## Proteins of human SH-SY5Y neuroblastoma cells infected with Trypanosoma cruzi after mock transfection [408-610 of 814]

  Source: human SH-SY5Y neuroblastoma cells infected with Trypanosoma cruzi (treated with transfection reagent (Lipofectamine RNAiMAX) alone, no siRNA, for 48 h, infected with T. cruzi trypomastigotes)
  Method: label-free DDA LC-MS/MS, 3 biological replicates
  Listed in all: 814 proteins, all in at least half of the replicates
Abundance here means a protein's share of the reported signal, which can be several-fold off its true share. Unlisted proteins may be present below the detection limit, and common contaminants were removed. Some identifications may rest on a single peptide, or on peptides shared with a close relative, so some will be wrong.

| symbol | protein name | amount (%) | detected in |
| --- | --- | --- | --- |
| NOP2 | 28S rRNA (cytosine(4447)-C(5))-methyltransferase | 0.024 | 3/3 |
| RNH1 | Ribonuclease inhibitor | 0.024 | 3/3 |
| ARPC5 | Actin-related protein 2/3 complex subunit 5 | 0.024 | 3/3 |
| PRKDC | DNA-dependent protein kinase catalytic subunit | 0.024 | 3/3 |
| PPP1CA | Serine/threonine-protein phosphatase PP1-alpha catalytic subunit | 0.024 | 3/3 |
| LRPPRC | Leucine-rich PPR motif-containing protein, mitochondrial | 0.024 | 3/3 |
| PRDX4 | Peroxiredoxin-4 | 0.023 | 3/3 |
| EEF1E1 | Eukaryotic translation elongation factor 1 epsilon-1 | 0.023 | 3/3 |
| EIF3D | Eukaryotic translation initiation factor 3 subunit D | 0.023 | 3/3 |
| STOML2 | Stomatin-like protein 2, mitochondrial | 0.023 | 3/3 |
| GDI1 | Rab GDP dissociation inhibitor alpha | 0.022 | 3/3 |
| ACAT2 | Acetyl-CoA acetyltransferase, cytosolic | 0.022 | 3/3 |
| CAPN1 | Calpain-1 catalytic subunit | 0.022 | 3/3 |
| RPS26 | Small ribosomal subunit protein eS26 | 0.022 | 3/3 |
| MYOF | Myoferlin | 0.022 | 3/3 |
| GFUS | GDP-L-fucose synthase | 0.022 | 3/3 |
| MCM7 | DNA replication licensing factor MCM7 | 0.022 | 3/3 |
| HNRNPH3 | Heterogeneous nuclear ribonucleoprotein H3 | 0.022 | 3/3 |
| PABPC1 | Polyadenylate-binding protein 1 | 0.022 | 3/3 |
| PNP | Purine nucleoside phosphorylase | 0.022 | 3/3 |
| NUDC | Nuclear migration protein nudC | 0.021 | 3/3 |
| RAB10 | Ras-related protein Rab-10 | 0.021 | 3/3 |
| MAPRE1 | Microtubule-associated protein RP/EB family member 1 | 0.021 | 3/3 |
| ARHGAP1 | Rho GTPase-activating protein 1 | 0.021 | 3/3 |
| ARHGDIA | Rho GDP-dissociation inhibitor 1 | 0.021 | 3/3 |
| BAX | Apoptosis regulator BAX | 0.021 | 3/3 |
| CAD | Multifunctional protein CAD | 0.021 | 3/3 |
| ATP6V1A | V-type proton ATPase catalytic subunit A | 0.02 | 3/3 |
| EIF2S3 | Eukaryotic translation initiation factor 2 subunit 3 | 0.02 | 3/3 |
| IARS1 | Isoleucine--tRNA ligase, cytoplasmic | 0.02 | 3/3 |
| CBX3 | Chromobox protein homolog 3 | 0.02 | 3/3 |
| CUTA | Protein CutA | 0.02 | 3/3 |
| NQO1 | NAD(P)H dehydrogenase [quinone] 1 | 0.02 | 3/3 |
| HSD17B4 | Peroxisomal multifunctional enzyme type 2 | 0.02 | 3/3 |
| SUGT1 | Protein SGT1 homolog | 0.02 | 3/3 |
| DPP3 | Dipeptidyl peptidase 3 | 0.02 | 3/3 |
| HP1BP3 | Heterochromatin protein 1-binding protein 3 | 0.02 | 3/3 |
| IGF2BP1 | Insulin-like growth factor 2 mRNA-binding protein 1 | 0.02 | 3/3 |
| SNU13 | NHP2-like protein 1 | 0.019 | 3/3 |
| SNRNP200 | U5 small nuclear ribonucleoprotein 200 kDa helicase | 0.019 | 3/3 |
| DUT | Deoxyuridine 5'-triphosphate nucleotidohydrolase, mitochondrial | 0.019 | 3/3 |
| CCAR2 | Cell cycle and apoptosis regulator protein 2 | 0.019 | 3/3 |
| DDX5 | Probable ATP-dependent RNA helicase DDX5 | 0.019 | 3/3 |
| RPL38 | Large ribosomal subunit protein eL38 | 0.019 | 3/3 |
| EPRS1 | Bifunctional glutamate/proline--tRNA ligase | 0.019 | 3/3 |
| ABCE1 | ATP-binding cassette sub-family E member 1 | 0.019 | 3/3 |
| EIF3CL | Eukaryotic translation initiation factor 3 subunit C-like protein | 0.019 | 3/3 |
| SSR4 | Translocon-associated protein subunit delta | 0.019 | 3/3 |
| SLC25A24 | Mitochondrial adenyl nucleotide antiporter SLC25A24 | 0.019 | 3/3 |
| HNRNPA1 | Heterogeneous nuclear ribonucleoprotein A1 | 0.018 | 3/3 |
| XPO1 | Exportin-1 | 0.018 | 3/3 |
| TMEM109 | Voltage-gated monoatomic cation channel TMEM109 | 0.018 | 3/3 |
| ALYREF | THO complex subunit 4 | 0.018 | 3/3 |
| EIF5B | Eukaryotic translation initiation factor 5B | 0.018 | 3/3 |
| CAT | Catalase | 0.018 | 3/3 |
| PSME3 | Proteasome activator complex subunit 3 | 0.018 | 3/3 |
| PTPA | Serine/threonine-protein phosphatase 2A activator | 0.018 | 3/3 |
| OAT | Ornithine aminotransferase, mitochondrial | 0.018 | 3/3 |
| RBBP7 | Histone-binding protein RBBP7 | 0.018 | 3/3 |
| CAPNS1 | Calpain small subunit 1 | 0.018 | 3/3 |
| ACP1 | Low molecular weight phosphotyrosine protein phosphatase | 0.018 | 3/3 |
| MT1G | Metallothionein-1G | 0.018 | 3/3 |
| SETSIP | Protein SETSIP | 0.018 | 3/3 |
| CNPY2 | Protein canopy homolog 2 | 0.017 | 3/3 |
| RPL32 | Large ribosomal subunit protein eL32 | 0.017 | 3/3 |
| COX6B1 | Cytochrome c oxidase subunit 6B1 | 0.017 | 3/3 |
| XRN2 | 5'-3' exoribonuclease 2 | 0.017 | 3/3 |
| H1-3 | Histone H1.3 | 0.017 | 3/3 |
| IPO5 | Importin-5 | 0.017 | 3/3 |
| FKBP1A | Peptidyl-prolyl cis-trans isomerase FKBP1A | 0.017 | 3/3 |
| PPME1 | Protein phosphatase methylesterase 1 | 0.017 | 3/3 |
| TRAP1 | Heat shock protein 75 kDa, mitochondrial | 0.016 | 3/3 |
| DDAH1 | N(G),N(G)-dimethylarginine dimethylaminohydrolase 1 | 0.016 | 2/3 |
| ATP5F1C | ATP synthase F(1) complex subunit gamma, mitochondrial | 0.016 | 3/3 |
| GLS | Glutaminase kidney isoform, mitochondrial | 0.016 | 3/3 |
| RAB2A | Ras-related protein Rab-2A | 0.016 | 3/3 |
| NANS | N-acetylneuraminate-9-phosphate synthase | 0.016 | 3/3 |
| TXNRD1 | Thioredoxin reductase 1, cytoplasmic | 0.016 | 3/3 |
| TOMM20 | Mitochondrial import receptor subunit TOM20 homolog | 0.016 | 3/3 |
| APMAP | Adipocyte plasma membrane-associated protein | 0.016 | 3/3 |
| RPL37A | Large ribosomal subunit protein eL43 | 0.016 | 3/3 |
| RPS6 | Small ribosomal subunit protein eS6 | 0.016 | 3/3 |
| EIF3L | Eukaryotic translation initiation factor 3 subunit L | 0.016 | 3/3 |
| EIF3A | Eukaryotic translation initiation factor 3 subunit A | 0.016 | 3/3 |
| GLUD1 | Glutamate dehydrogenase 1, mitochondrial | 0.016 | 3/3 |
| RPL13A | Large ribosomal subunit protein uL13 | 0.016 | 3/3 |
| HAT1 | Histone acetyltransferase type B catalytic subunit | 0.015 | 3/3 |
| PSMD5 | 26S proteasome non-ATPase regulatory subunit 5 | 0.015 | 3/3 |
| DDX6 | Probable ATP-dependent RNA helicase DDX6 | 0.015 | 3/3 |
| NACA | Nascent polypeptide-associated complex subunit alpha, muscle-specific form | 0.015 | 3/3 |
| ANXA7 | Annexin A7 | 0.015 | 3/3 |
| AK2 | Adenylate kinase 2, mitochondrial | 0.015 | 3/3 |
| PSMB3 | Proteasome subunit beta type-3 | 0.015 | 3/3 |
| CNBP | CCHC-type zinc finger nucleic acid binding protein | 0.015 | 3/3 |
| CRYZ | Quinone oxidoreductase | 0.015 | 3/3 |
| ZYX | Zyxin | 0.015 | 3/3 |
| SURF4 | Surfeit locus protein 4 | 0.015 | 3/3 |
| GNAI2 | Guanine nucleotide-binding protein G(i) subunit alpha-2 | 0.015 | 3/3 |
| HK1 | Hexokinase-1 | 0.014 | 3/3 |
| ACTN1 | Alpha-actinin-1 | 0.014 | 3/3 |
| MCM4 | DNA replication licensing factor MCM4 | 0.014 | 3/3 |
| EIF3E | Eukaryotic translation initiation factor 3 subunit E | 0.014 | 3/3 |
| PPM1G | Protein phosphatase 1G | 0.014 | 3/3 |
| BTF3 | Transcription factor BTF3 | 0.014 | 3/3 |
| TPD52 | Tumor protein D52 | 0.014 | 3/3 |
| HNRNPA0 | Heterogeneous nuclear ribonucleoprotein A0 | 0.014 | 3/3 |
| ALDH9A1 | 4-trimethylaminobutyraldehyde dehydrogenase | 0.014 | 3/3 |
| KIF5B | Kinesin-1 heavy chain | 0.014 | 3/3 |
| STRAP | Serine-threonine kinase receptor-associated protein | 0.014 | 3/3 |
| NOP58 | Nucleolar protein 58 | 0.014 | 3/3 |
| USP14 | Ubiquitin carboxyl-terminal hydrolase 14 | 0.014 | 3/3 |
| CACNA1F | Voltage-dependent L-type calcium channel subunit alpha-1F | 0.014 | 3/3 |
| PDCD6IP | Programmed cell death 6-interacting protein | 0.014 | 3/3 |
| NPEPPS | Puromycin-sensitive aminopeptidase | 0.013 | 3/3 |
| TRA2A | Transformer-2 protein homolog alpha | 0.013 | 3/3 |
| FLNC | Filamin-C | 0.013 | 3/3 |
| SRSF1 | Serine/arginine-rich splicing factor 1 | 0.013 | 3/3 |
| NARS1 | Asparagine--tRNA ligase, cytoplasmic | 0.013 | 3/3 |
| UBA2 | SUMO-activating enzyme subunit 2 | 0.013 | 3/3 |
| SOD1 | Superoxide dismutase [Cu-Zn] | 0.013 | 3/3 |
| ADSS2 | Adenylosuccinate synthetase isozyme 2 | 0.013 | 3/3 |
| BLVRA | Biliverdin reductase A | 0.013 | 3/3 |
| CNN3 | Calponin-3 | 0.013 | 3/3 |
| PDHB | Pyruvate dehydrogenase E1 component subunit beta, mitochondrial | 0.013 | 3/3 |
| ARCN1 | Coatomer subunit delta | 0.013 | 3/3 |
| GMPS | GMP synthase [glutamine-hydrolyzing] | 0.013 | 3/3 |
| EIF4G1 | Eukaryotic translation initiation factor 4 gamma 1 | 0.013 | 3/3 |
| ESD | S-formylglutathione hydrolase | 0.013 | 3/3 |
| RPL35 | Large ribosomal subunit protein uL29 | 0.013 | 3/3 |
| SRM | Spermidine synthase | 0.013 | 3/3 |
| TMOD3 | Tropomodulin-3 | 0.013 | 3/3 |
| XPNPEP1 | Xaa-Pro aminopeptidase 1 | 0.013 | 3/3 |
| AIMP2 | Aminoacyl tRNA synthase complex-interacting multifunctional protein 2 | 0.013 | 3/3 |
| RTCB | RNA-splicing ligase RtcB homolog | 0.012 | 3/3 |
| NCEH1 | Neutral cholesterol ester hydrolase 1 | 0.012 | 3/3 |
| YBX1 | Y-box-binding protein 1 | 0.012 | 3/3 |
| RPA1 | Replication protein A 70 kDa DNA-binding subunit | 0.012 | 3/3 |
| PSMD13 | 26S proteasome non-ATPase regulatory subunit 13 | 0.012 | 3/3 |
| CCDC124 | Coiled-coil domain-containing protein 124 | 0.012 | 3/3 |
| RCC1 | Regulator of chromosome condensation | 0.012 | 3/3 |
| CSE1L | Exportin-2 | 0.012 | 3/3 |
| TXNL1 | Thioredoxin-like protein 1 | 0.012 | 3/3 |
| VAMP3 | Vesicle-associated membrane protein 3 | 0.012 | 3/3 |
| PGAM5 | Serine/threonine-protein phosphatase PGAM5, mitochondrial | 0.012 | 3/3 |
| PSMD14 | 26S proteasome non-ATPase regulatory subunit 14 | 0.011 | 3/3 |
| DNM1L | Dynamin-1-like protein | 0.011 | 3/3 |
| EIF4H | Eukaryotic translation initiation factor 4H | 0.011 | 3/3 |
| EWSR1 | RNA-binding protein EWS | 0.011 | 3/3 |
| TXNDC17 | Thioredoxin domain-containing protein 17 | 0.011 | 3/3 |
| SLC7A5 | Large neutral amino acids transporter small subunit 1 | 0.011 | 3/3 |
| DLST | Dihydrolipoyllysine-residue succinyltransferase component of 2-oxoglutarate dehydrogenase complex, mitochondrial | 0.011 | 3/3 |
| ETF1 | Eukaryotic peptide chain release factor subunit 1 | 0.011 | 3/3 |
| NUDT21 | Cleavage and polyadenylation specificity factor subunit 5 | 0.011 | 3/3 |
| FTL | Ferritin light chain | 0.011 | 3/3 |
| PAK2 | Serine/threonine-protein kinase PAK 2 | 0.011 | 3/3 |
| MCM3 | DNA replication licensing factor MCM3 | 0.011 | 3/3 |
| SSRP1 | FACT complex subunit SSRP1 | 0.011 | 3/3 |
| ACTR1A | Alpha-centractin | 0.011 | 3/3 |
| SEPTIN7 | Septin-7 | 0.011 | 3/3 |
| GSR | Glutathione reductase, mitochondrial | 0.011 | 3/3 |
| ANXA6 | Annexin A6 | 0.011 | 3/3 |
| ARF4 | ADP-ribosylation factor 4 | 0.01 | 3/3 |
| PSMD3 | 26S proteasome non-ATPase regulatory subunit 3 | 0.01 | 3/3 |
| DARS1 | Aspartate--tRNA ligase, cytoplasmic | 0.01 | 3/3 |
| PUF60 | Poly(U)-binding-splicing factor PUF60 | 0.01 | 3/3 |
| HUWE1 | E3 ubiquitin-protein ligase HUWE1 | 0.01 | 3/3 |
| SLC1A5 | Neutral amino acid transporter B(0) | 0.01 | 3/3 |
| TCEA1 | Transcription elongation factor A protein 1 | 0.01 | 3/3 |
| PPP1CB | Serine/threonine-protein phosphatase PP1-beta catalytic subunit | 0.01 | 3/3 |
| FIGNL1 | Fidgetin-like protein 1 | 0.01 | 3/3 |
| SDHA | Succinate dehydrogenase [ubiquinone] flavoprotein subunit, mitochondrial | 0.01 | 3/3 |
| RAB8A | Ras-related protein Rab-8A | 0.01 | 3/3 |
| DDOST | Dolichyl-diphosphooligosaccharide--protein glycosyltransferase 48 kDa subunit | 0.01 | 3/3 |
| AP2A1 | AP-2 complex subunit alpha-1 | 0.0099 | 3/3 |
| ELOC | Elongin-C | 0.0099 | 3/3 |
| ITGAV | Integrin alpha-V | 0.0098 | 3/3 |
| MAPK1IP1L | MAPK-interacting and spindle-stabilizing protein-like | 0.0098 | 3/3 |
| AIP | AH receptor-interacting protein | 0.0097 | 3/3 |
| YARS1 | Tyrosine--tRNA ligase, cytoplasmic | 0.0096 | 3/3 |
| NPM3 | Nucleoplasmin-3 | 0.0096 | 3/3 |
| PRKAR2A | cAMP-dependent protein kinase type II-alpha regulatory subunit | 0.0095 | 3/3 |
| RAB1C | Putative Ras-related protein Rab-1C | 0.0095 | 3/3 |
| NUP155 | Nuclear pore complex protein Nup155 | 0.0095 | 3/3 |
| MRPL57 | Large ribosomal subunit protein mL63 | 0.0094 | 3/3 |
| FXR1 | RNA-binding protein FXR1 | 0.0094 | 3/3 |
| GCLM | Glutamate--cysteine ligase regulatory subunit | 0.0094 | 3/3 |
| RAB6A | Ras-related protein Rab-6A | 0.0093 | 3/3 |
| ADAR | Double-stranded RNA-specific adenosine deaminase | 0.0093 | 3/3 |
| DBNL | Drebrin-like protein | 0.0092 | 3/3 |
| SYNCRIP | Heterogeneous nuclear ribonucleoprotein Q | 0.0092 | 3/3 |
| AIFM1 | Apoptosis-inducing factor 1, mitochondrial | 0.0091 | 3/3 |
| RAB5C | Ras-related protein Rab-5C | 0.009 | 3/3 |
| COPB2 | Coatomer subunit beta' | 0.009 | 3/3 |
| ATP6V1E1 | V-type proton ATPase subunit E 1 | 0.0089 | 3/3 |
| PSMD12 | 26S proteasome non-ATPase regulatory subunit 12 | 0.0089 | 3/3 |
| PSMC4 | 26S proteasome regulatory subunit 6B | 0.0089 | 2/3 |
| BASP1 | Brain acid soluble protein 1 | 0.0089 | 3/3 |
| ETFB | Electron transfer flavoprotein subunit beta | 0.0087 | 3/3 |
| TFG | Protein TFG | 0.0086 | 3/3 |
| MRPS23 | Small ribosomal subunit protein mS23 | 0.0086 | 3/3 |
| MTHFD2 | Bifunctional methylenetetrahydrofolate dehydrogenase/cyclohydrolase, mitochondrial | 0.0085 | 3/3 |
| SMC2 | Structural maintenance of chromosomes protein 2 | 0.0085 | 3/3 |
| DAZAP1 | DAZ-associated protein 1 | 0.0085 | 3/3 |